Title: SEPTIN7 Septin 7 in Chlorocebus sabaeus

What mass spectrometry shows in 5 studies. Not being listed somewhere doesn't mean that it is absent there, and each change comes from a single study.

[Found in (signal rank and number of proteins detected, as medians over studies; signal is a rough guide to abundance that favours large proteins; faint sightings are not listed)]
COS-7 cells — no. 540 of 7900 (1 study)
Vero E6 cells (Chlorocebus sabaeus with Severe acute respiratory syndrome coronavirus 2) — no. 480 of 4300 (4 studies, 170 to 1200)
Vero E6 cells — no. 1100 of 5100 (2 studies, 140 to 2000)